GNAZ – G protein subunit alpha z in Macaca fascicularis

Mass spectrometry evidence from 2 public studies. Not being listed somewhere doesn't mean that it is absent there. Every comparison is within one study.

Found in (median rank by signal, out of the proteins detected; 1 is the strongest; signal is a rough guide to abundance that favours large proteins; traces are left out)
cerebral cortex  rank 770 of 5300 (1 study)
spinal cord  rank 850 of 5200 (1 study)

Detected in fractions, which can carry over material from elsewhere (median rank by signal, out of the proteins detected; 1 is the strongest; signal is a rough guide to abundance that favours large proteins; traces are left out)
cerebral cortex, synaptosomes  rank 690 of 7900 (1 study)